## ppp1cb, Serine/threonine-protein phosphatase PP1-beta catalytic subunit in Xenopus laevis [Q6GQL2]

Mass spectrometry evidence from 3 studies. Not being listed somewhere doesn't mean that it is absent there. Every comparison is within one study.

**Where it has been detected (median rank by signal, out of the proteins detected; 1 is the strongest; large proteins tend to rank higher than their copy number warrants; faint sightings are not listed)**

- oocytes	no. 2300 of 5100 (1 study)

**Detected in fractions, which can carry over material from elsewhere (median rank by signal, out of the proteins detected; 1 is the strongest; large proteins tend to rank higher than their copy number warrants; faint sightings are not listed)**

- egg extract, chromatin	no. 170 of 1200 (1 study)

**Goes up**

- chromatin-bound proteins from sperm chromatin incubated in Xenopus laevis egg extract; Polk depletion vs mock depletion, on UV-C treated sperm chromatin: 1.7x (n=4)

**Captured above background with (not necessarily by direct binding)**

- DNA-bead pull-downs from Xenopus laevis egg extract; DNA beads vs control: 6.2x (n=4)